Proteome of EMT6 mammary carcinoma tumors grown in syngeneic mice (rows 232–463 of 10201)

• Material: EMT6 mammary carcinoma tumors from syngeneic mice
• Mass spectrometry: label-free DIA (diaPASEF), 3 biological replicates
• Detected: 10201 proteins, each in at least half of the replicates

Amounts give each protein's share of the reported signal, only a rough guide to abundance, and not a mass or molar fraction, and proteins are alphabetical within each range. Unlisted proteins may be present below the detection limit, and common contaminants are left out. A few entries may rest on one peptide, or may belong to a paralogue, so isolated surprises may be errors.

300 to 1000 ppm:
• Aars1 Alanine--tRNA ligase, cytoplasmic [Q8BGQ7]
• Acadl Long-chain specific acyl-CoA dehydrogenase, mitochondrial [P51174]
• Aco2 Aconitate hydratase, mitochondrial [Q99KI0]
• Acp3 Prostatic acid phosphatase [Q8CE08]
• Actn4 Alpha-actinin-4 [P57780]
• Actr2 Actin-related protein 2 [P61161]
• Anp32a Acidic leucine-rich nuclear phosphoprotein 32 family member A [O35381]
• Anpep Aminopeptidase N [P97449]
• Anxa11 Annexin A11 [P97384]
• Apoa2 Apolipoprotein A-II [P09813]
• Aprt Adenine phosphoribosyltransferase [P08030]
• Arpc2 Actin-related protein 2/3 complex subunit 2 [Q9CVB6]
• Atic Bifunctional purine biosynthesis protein ATIC [Q9CWJ9]
• Atp1a1 Sodium/potassium-transporting ATPase subunit alpha-1 [Q8VDN2]
• Atp1a2 Sodium/potassium-transporting ATPase subunit alpha-2 [Q6PIE5]
• Atp5f1c ATP synthase F(1) complex subunit gamma, mitochondrial [Q91VR2]
• Atp5me ATP synthase F(0) complex subunit e, mitochondrial [Q06185]
• Atp5mf ATP synthase F(0) complex subunit f, mitochondrial [P56135]
• Atp5mg ATP synthase F(0) complex subunit g, mitochondrial [Q9CPQ8]
• Atp5pb ATP synthase peripheral stalk subunit b, mitochondrial [Q9CQQ7]
• Atp5pd ATP synthase peripheral stalk subunit d, mitochondrial [Q9DCX2]
• Atp5po ATP synthase peripheral stalk subunit OSCP, mitochondrial [Q9DB20]
• Bcap31 B-cell receptor-associated protein 31 [Q61335]
• C1qbp Complement component 1 Q subcomponent-binding protein, mitochondrial [O35658]
• Calm1/Calm2/Calm3 Calmodulin-1 [P0DP26]
• Camp Cathelicidin antimicrobial peptide [P51437]
• Cap1 Adenylyl cyclase-associated protein 1 [P40124]
• Capza1 F-actin-capping protein subunit alpha-1 [P47753]
• Capza2 F-actin-capping protein subunit alpha-2 [P47754]
• Capzb F-actin-capping protein subunit beta [P47757]
• Cat Catalase [P24270]
• Cct2 T-complex protein 1 subunit beta [P80314]
• Cct4 T-complex protein 1 subunit delta [P80315]
• Cct5 T-complex protein 1 subunit epsilon [P80316]
• Cct6a T-complex protein 1 subunit zeta [P80317]
• Ckap4 Cytoskeleton-associated protein 4 [Q8BMK4]
• Clta Clathrin light chain A [O08585]
• Cnn2 Calponin-2 [Q08093]
• Col1a1 Collagen alpha-1(I) chain [P11087]
• Col1a2 Collagen alpha-2(I) chain [Q01149]
• Copa Coatomer subunit alpha [Q8CIE6]
• Coro1a Coronin-1A [O89053]
• Cox5a Cytochrome c oxidase subunit 5A, mitochondrial [P12787]
• Cox5b Cytochrome c oxidase subunit 5B, mitochondrial [P19536]
• Cox7a2 Cytochrome c oxidase subunit 7A2, mitochondrial [P48771]
• Cp Ceruloplasmin [Q61147]
• Ctsb Cathepsin B [P10605]
• Cyb5b Cytochrome b5 type B [Q9CQX2]
• Cyb5r3 NADH-cytochrome b5 reductase 3 [Q9DCN2]
• Cyc1 Cytochrome c1, heme protein, mitochondrial [Q9D0M3]
• Cycs Cytochrome c, somatic [P62897]
• Ddx5 Probable ATP-dependent RNA helicase DDX5 [Q61656]
• Dhx9 ATP-dependent RNA helicase A [O70133]
• Dlat Dihydrolipoyllysine-residue acetyltransferase component of pyruvate dehydrogenase complex, mitochondrial [Q8BMF4]
• Dlst Dihydrolipoyllysine-residue succinyltransferase component of 2-oxoglutarate dehydrogenase complex, mitochondrial [Q9D2G2]
• Dpysl2 Dihydropyrimidinase-related protein 2 [O08553]
• Dstn Destrin [Q9R0P5]
• Dync1h1 Cytoplasmic dynein 1 heavy chain 1 [Q9JHU4]
• Eftud2 116 kDa U5 small nuclear ribonucleoprotein component [O08810]
• Eif3c Eukaryotic translation initiation factor 3 subunit C [Q8R1B4]
• Eif5a Eukaryotic translation initiation factor 5A-1 [P63242]
• Elavl1 ELAV-like protein 1 [P70372]
• Ero1a ERO1-like protein alpha [Q8R180]
• Erp29 Endoplasmic reticulum resident protein 29 [P57759]
• Etfb Electron transfer flavoprotein subunit beta [Q9DCW4]
• Fbl rRNA 2'-O-methyltransferase fibrillarin [P35550]
• Fcgr3 Low affinity immunoglobulin gamma Fc region receptor III [P08508]
• Fga Fibrinogen alpha chain [E9PV24]
• Fgg Fibrinogen gamma chain [Q8VCM7]
• Fkbp10 Peptidyl-prolyl cis-trans isomerase FKBP10 [Q61576]
• Fus RNA-binding protein FUS [P56959]
• G6pdx Glucose-6-phosphate 1-dehydrogenase X [Q00612]
• Gatm Glycine amidinotransferase, mitochondrial [Q9D964]
• Gc Vitamin D-binding protein [P21614]
• Gck Hexokinase-4 [P52792]
• Gdi2 Rab GDP dissociation inhibitor beta [Q61598]
• Glud1 Glutamate dehydrogenase 1, mitochondrial [P26443]
• Gnb2 Guanine nucleotide-binding protein G(I)/G(S)/G(T) subunit beta-2 [P62880]
• Gpx1 Glutathione peroxidase 1 [P11352]
• Gstm1 Glutathione S-transferase Mu 1 [P10649]
• Gstp1 Glutathione S-transferase P 1 [P19157]
• Hadhb Trifunctional enzyme subunit beta, mitochondrial [Q99JY0]
• Hk1 Hexokinase-1 [P17710]
• Hm13 Signal peptide peptidase [Q9D8V0]
• Hnrnpa1 Heterogeneous nuclear ribonucleoprotein A1 [P49312]
• Hnrnpd Heterogeneous nuclear ribonucleoprotein D0 [Q60668]
• Hnrnpdl Heterogeneous nuclear ribonucleoprotein D-like [Q9Z130]
• Hnrnpm Heterogeneous nuclear ribonucleoprotein M [Q9D0E1]
• Hp Haptoglobin [Q61646]
• Hsd17b10 3-hydroxyacyl-CoA dehydrogenase type-2 [O08756]
• Hspa4 Heat shock 70 kDa protein 4 [Q61316]
• Idh1 Isocitrate dehydrogenase [NADP] cytoplasmic [O88844]
• Idh2 Isocitrate dehydrogenase [NADP], mitochondrial [P54071]
• Idh3a Isocitrate dehydrogenase [NAD] subunit alpha, mitochondrial [Q9D6R2]
• Ina Alpha-internexin [P46660]
• Iqgap1 Ras GTPase-activating-like protein IQGAP1 [Q9JKF1]
• Itgb1 Integrin beta-1 [P09055]
• Itgb2 Integrin beta-2 [P11835]
• Kng1 Kininogen-1 [O08677]
• Lman1 Protein ERGIC-53 [Q9D0F3]
• Lman2 Vesicular integral-membrane protein VIP36 [Q9DBH5]
• Lmnb1 Lamin-B1 [P14733]
• Lmnb2 Lamin-B2 [P21619]
• Lnpep Leucyl-cystinyl aminopeptidase [Q8C129]
• Lrp1 Prolow-density lipoprotein receptor-related protein 1 [Q91ZX7]
• Ltf Lactotransferrin [P08071]
• Mdh1 Malate dehydrogenase, cytoplasmic [P14152]
• Mlec Malectin [Q6ZQI3]
• Mpo Myeloperoxidase [P11247]
• Mug1 Murinoglobulin-1 [P28665]
• Mvp Major vault protein [Q9EQK5]
• Mybbp1a Myb-binding protein 1A [Q7TPV4]
• Myl6b Myosin light chain 6B [Q8CI43]
• Myof Myoferlin [Q69ZN7]
• Naca Nascent polypeptide-associated complex subunit alpha, muscle-specific form [P70670]
• Nap1l4 Nucleosome assembly protein 1-like 4 [Q78ZA7]
• Nars1 Asparagine--tRNA ligase, cytoplasmic [Q8BP47]
• Ndufs1 NADH-ubiquinone oxidoreductase 75 kDa subunit, mitochondrial [Q91VD9]
• Nemf Ribosome quality control complex subunit NEMF [Q8CCP0]
• Nme1 Nucleoside diphosphate kinase A [P15532]
• Nono Non-POU domain-containing octamer-binding protein [Q99K48]
• Oat Ornithine aminotransferase, mitochondrial [P29758]
• Ostc Oligosaccharyltransferase complex subunit OSTC [Q78XF5]
• P4ha1 Prolyl 4-hydroxylase subunit alpha-1 [Q60715]
• Pa2g4 Proliferation-associated protein 2G4 [P50580]
• Paics Bifunctional phosphoribosylaminoimidazole carboxylase/phosphoribosylaminoimidazole succinocarboxamide synthetase [Q9DCL9]
• Pcolce Procollagen C-endopeptidase enhancer 1 [Q61398]
• Pdha1 Pyruvate dehydrogenase E1 component subunit alpha, somatic form, mitochondrial [P35486]
• Pdia4 Protein disulfide-isomerase A4 [P08003]
• Pdlim5 PDZ and LIM domain protein 5 [Q8CI51]
• Pfkl ATP-dependent 6-phosphofructokinase, liver type [P12382]
• Pgd 6-phosphogluconate dehydrogenase, decarboxylating [Q9DCD0]
• Plg Plasminogen [P20918]
• Pon3 Serum paraoxonase/lactonase 3 [Q62087]
• Ppp1cc Serine/threonine-protein phosphatase PP1-gamma catalytic subunit [P63087]
• Ppp2cb Serine/threonine-protein phosphatase 2A catalytic subunit beta isoform [P62715]
• Prdx3 Thioredoxin-dependent peroxide reductase, mitochondrial [P20108]
• Prdx6 Peroxiredoxin-6 [O08709]
• Prkcsh Glucosidase 2 subunit beta [O08795]
• Prph Peripherin [P15331]
• Psma6 Proteasome subunit alpha type-6 [Q9QUM9]
• Psma7 Proteasome subunit alpha type-7 [Q9Z2U0]
• Psmd8 26S proteasome non-ATPase regulatory subunit 8 [Q9CX56]
• Ptges3 Prostaglandin E synthase 3 [Q9R0Q7]
• Ptgs2 Prostaglandin G/H synthase 2 [Q05769]
• Pzp Pregnancy zone protein [Q61838]
• Rab11b Ras-related protein Rab-11B [P46638]
• Rab1a Ras-related protein Rab-1A [P62821]
• Rab2a Ras-related protein Rab-2A [P53994]
• Rab5c Ras-related protein Rab-5C [P35278]
• Rab6a Ras-related protein Rab-6A [P35279]
• Rac1 Ras-related C3 botulinum toxin substrate 1 [P63001]
• Rbbp4 Histone-binding protein RBBP4 [Q60972]
• Rbmxl1 RNA binding motif protein, X-linked-like-1 [Q91VM5]
• Rbp1 Retinol-binding protein 1 [Q00915]
• Rpl10a Large ribosomal subunit protein uL1 [P53026]
• Rpl12 Large ribosomal subunit protein uL11 [P35979]
• Rpl22 Large ribosomal subunit protein eL22 [P67984]
• Rpl24 Large ribosomal subunit protein eL24 [Q8BP67]
• Rpl26 Large ribosomal subunit protein uL24 [P61255]
• Rpl27 Large ribosomal subunit protein eL27 [P61358]
• Rpl32 Large ribosomal subunit protein eL32 [P62911]
• Rpl34 Large ribosomal subunit protein eL34 [Q9D1R9]
• Rpl35 Large ribosomal subunit protein uL29 [Q6ZWV7]
• Rpl35a Large ribosomal subunit protein eL33 [O55142]
• Rpl36 Large ribosomal subunit protein eL36 [P47964]
• Rpl37a Large ribosomal subunit protein eL43 [P61514]
• Rplp1 Large ribosomal subunit protein P1 [P47955]
• Rps10 Small ribosomal subunit protein eS10 [P63325]
• Rps11 Small ribosomal subunit protein uS17 [P62281]
• Rps15a Small ribosomal subunit protein uS8 [P62245]
• Rps17 Small ribosomal subunit protein eS17 [P63276]
• Rps20 Small ribosomal subunit protein uS10 [P60867]
• Rps23 Small ribosomal subunit protein uS12 [P62267]
• Rps26 Small ribosomal subunit protein eS26 [P62855]
• Rps27 Small ribosomal subunit protein eS27 [Q6ZWU9]
• Rps28 Small ribosomal subunit protein eS28 [P62858]
• Ruvbl1 RuvB-like 1 [P60122]
• Ryr1 Ryanodine receptor 1 [E9PZQ0]
• S100a8 Protein S100-A8 [P27005]
• Sars1 Serine--tRNA ligase, cytoplasmic [P26638]
• Sdha Succinate dehydrogenase [ubiquinone] flavoprotein subunit, mitochondrial [Q8K2B3]
• Sdhb Succinate dehydrogenase [ubiquinone] iron-sulfur subunit, mitochondrial [Q9CQA3]
• Sec61a1 Protein transport protein Sec61 subunit alpha isoform 1 [P61620]
• Sec61b Protein transport protein Sec61 subunit beta [Q9CQS8]
• Septin7 Septin-7 [O55131]
• Serpina1c Alpha-1-antitrypsin 1-3 [Q00896]
• Serpinc1 Antithrombin-III [P32261]
• Set Protein SET [Q9EQU5]
• Sf3b3 Splicing factor 3B subunit 3 [Q921M3]
• Sfxn3 Sideroflexin-3 [Q91V61]
• Sgpl1 Sphingosine-1-phosphate lyase 1 [Q8R0X7]
• Slc16a1 Monocarboxylate transporter 1 [P53986]
• Slc25a24 Mitochondrial adenyl nucleotide antiporter SLC25A24 [Q8BMD8]
• Slc2a1 Solute carrier family 2, facilitated glucose transporter member 1 [P17809]
• Slc3a2 Amino acid transporter heavy chain SLC3A2 [P10852]
• Slc4a1 Band 3 anion transport protein [P04919]
• Snd1 Staphylococcal nuclease domain-containing protein 1 [Q78PY7]
• Snrpb Small nuclear ribonucleoprotein-associated protein B [P27048]
• Snrpd3 Small nuclear ribonucleoprotein Sm D3 [P62320]
• Snrpg Small nuclear ribonucleoprotein G [P62309]
• Snu13 NHP2-like protein 1 [Q9D0T1]
• Sri Sorcin [Q6P069]
• Srsf3 Serine/arginine-rich splicing factor 3 [P84104]
• Srsf4 Serine/arginine-rich splicing factor 4 [Q8VE97]
• Srsf7 Serine/arginine-rich splicing factor 7 [Q8BL97]
• Ssr1 Translocon-associated protein subunit alpha [Q9CY50]
• Stt3a Dolichyl-diphosphooligosaccharide--protein glycosyltransferase subunit STT3A [P46978]
• Surf4 Surfeit locus protein 4 [Q64310]
• Syncrip Heterogeneous nuclear ribonucleoprotein Q [Q7TMK9]
• Tardbp TAR DNA-binding protein 43 [Q921F2]
• Tkt Transketolase [P40142]
• Tln1 Talin-1 [P26039]
• Tmed9 Transmembrane emp24 domain-containing protein 9 [Q99KF1]
• Tnc Tenascin [Q80YX1]
• Tuba3a Tubulin alpha-3 chain [P05214]
• Txndc5 Thioredoxin domain-containing protein 5 [Q91W90]
• Txnrd1 Thioredoxin reductase 1, cytoplasmic [Q9JMH6]
• Ube2n Ubiquitin-conjugating enzyme E2 N [P61089]
• Ube2v1 Ubiquitin-conjugating enzyme E2 variant 1 [Q9CZY3]
• Uggt1 UDP-glucose:glycoprotein glucosyltransferase 1 [Q6P5E4]
• Uqcrc1 Cytochrome b-c1 complex subunit 1, mitochondrial [Q9CZ13]
• Uqcrc2 Cytochrome b-c1 complex subunit 2, mitochondrial [Q9DB77]
• Uqcrfs1 Cytochrome b-c1 complex subunit Rieske, mitochondrial [Q9CR68]
• Usp14 Ubiquitin carboxyl-terminal hydrolase 14 [Q9JMA1]
• Vapb Vesicle-associated membrane protein-associated protein B [Q9QY76]
• Vars1 Valine--tRNA ligase [Q9Z1Q9]
• Vat1 Synaptic vesicle membrane protein VAT-1 homolog [Q62465]
• Vcl Vinculin [Q64727]
• Vtn Vitronectin [P29788]
• Wdr1 WD repeat-containing protein 1 [O88342]
• Ybx1 Y-box-binding protein 1 [P62960]